== lacG (6-phospho-beta-galactosidase), Staphylococcus aureus ==

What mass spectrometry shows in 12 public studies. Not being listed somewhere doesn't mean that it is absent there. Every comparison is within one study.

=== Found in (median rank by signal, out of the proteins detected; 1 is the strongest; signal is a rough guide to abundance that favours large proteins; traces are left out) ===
• cultured cells [#590 of 1500 (9 studies, middle half 400 to 800)]

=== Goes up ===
• Staphylococcus aureus USA300 JE2 strains grown in Mueller-Hinton broth | monensin-resistant mutant 4 vs susceptible parent strain | 1.6× (n=2)
• cells of Staphylococcus aureus USA300 LAC grown in TSB | 6 h vs 3 h of growth | 4× (n=4)
• cells of Staphylococcus aureus USA300 LAC grown in TSB | 16 h vs 3 h of growth | 11× (n=4)
• Staphylococcus aureus JE2 (MRSA) cultures grown on agar | growth in milk vs growth on bovine serum | 3.3× (n=5)

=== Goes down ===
• Staphylococcus aureus USA300 JE2 strains grown in Mueller-Hinton broth | monensin-resistant mutant 1 vs susceptible parent strain | 1.5× (n=2)
• Staphylococcus aureus USA300 JE2 strains grown in Mueller-Hinton broth | monensin-resistant mutant 2 vs susceptible parent strain | 2.7× (n=2)
• Staphylococcus aureus USA300 JE2 strains grown in Mueller-Hinton broth | monensin-resistant mutant 3 vs susceptible parent strain | 1.3× (n=2)
• Staphylococcus aureus USA300 LAC wild-type cells grown in TSB | 500 µM 2,2-dipyridyl (6 h) vs untreated | 6.4× (n=3)
• Staphylococcus aureus JE2 (MRSA) cultures grown on agar | growth on bovine serum vs growth on BHI | 1.8× (n=5)